PS 16:0_16:1

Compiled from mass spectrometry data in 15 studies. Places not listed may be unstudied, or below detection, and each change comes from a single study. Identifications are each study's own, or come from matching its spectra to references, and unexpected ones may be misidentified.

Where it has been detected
- MIA PaCa-2 cells (Homo sapiens) — 2 studies
- Abram cells (Canis lupus familiaris) — 1 study
- Bliley cells (Canis lupus familiaris) — 1 study
- CMT12 cells (Canis lupus familiaris) — 1 study
- CMT27 cells (Canis lupus familiaris) — 1 study
- D17 cells (Canis lupus familiaris) — 1 study
- DH82 cells (Canis lupus familiaris) — 1 study
- Den-HSA cells (Canis lupus familiaris) — 1 study
- HMPOS cells (Canis lupus familiaris) — 1 study
- Jones cells (Canis lupus familiaris) — 1 study
- Kinsey cells (Canis lupus familiaris) — 1 study
- McKinley cells (Canis lupus familiaris) — 1 study
- Nike cells (Canis lupus familiaris) — 1 study
- OS24 cells (Canis lupus familiaris) — 1 study
- OSA8 cells (Canis lupus familiaris) — 1 study
- PARKS cells (Canis lupus familiaris) — 1 study
- SB cells (Canis lupus familiaris) — 1 study
- STSA-1 cells (Canis lupus familiaris) — 1 study
- Tyler1 cells (Canis lupus familiaris) — 1 study
- Tyler2 cells (Canis lupus familiaris) — 1 study
- HEK293 cells (Homo sapiens) — 1 study
- tongue (Homo sapiens) — 1 study
- A375 cells (Homo sapiens) — 1 study
- A549 cells (Homo sapiens) — 1 study
- A549 cells (Homo sapiens with Rickettsia parkeri) — 1 study
- subcutaneous adipocytes (Homo sapiens) — 1 study
- PANC-1 cells (Homo sapiens) — 1 study
- Hep3B cells (Homo sapiens) — 1 study
- RCC4 cells (Homo sapiens) — 1 study
- adipocyte spheroids (Homo sapiens) — 1 study
- white adipose tissue (Homo sapiens) — 1 study
- C2C12 cells (Mus musculus) — 1 study
- ear skin (Mus musculus) — 1 study
- lung airways (Mus musculus) — 1 study
- white adipose tissue (Myotis lucifugus) — 1 study

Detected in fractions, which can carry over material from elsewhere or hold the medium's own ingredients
- frontal cortex, extracellular vesicles (Homo sapiens) — 1 study

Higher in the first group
- house dust mite sensitization vs saline, filtered air, in microdissected lung airways of adult male BALB/c mice: 1.5x (n=8)
- gemcitabine-resistant vs control, in human Panc1 pancreatic ductal adenocarcinoma cells: 2.6x (n=3)

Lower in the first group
- vemurafenib-resistant vs parental, in human A375 melanoma cells: 1.6x (n=4)
- gemcitabine-resistant vs control, in human MiaPaCa2 pancreatic cancer cells: 2.8x (n=3)